## SCPL7 (Serine carboxypeptidase-like 7) in Arabidopsis thaliana

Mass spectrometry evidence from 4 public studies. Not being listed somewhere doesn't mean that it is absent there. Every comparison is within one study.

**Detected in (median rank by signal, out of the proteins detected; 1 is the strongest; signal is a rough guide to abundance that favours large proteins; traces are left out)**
dry seed  #580 of 2800 (1 study)
seed  #1600 of 7800 (1 study)
cell suspension culture  #3200 of 4800 (1 study)

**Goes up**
Arabidopsis thaliana cell suspension cultures | light-grown vs dark-grown | 5.1-fold (n=4)
Arabidopsis thaliana Col-0 plants | nitrogen starvation vs control with nitrogen | quantified only in nitrogen starvation (n=4)

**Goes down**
Arabidopsis thaliana plants | carbon starvation vs control with carbon, in atg7 knockout | 2-fold (n=4)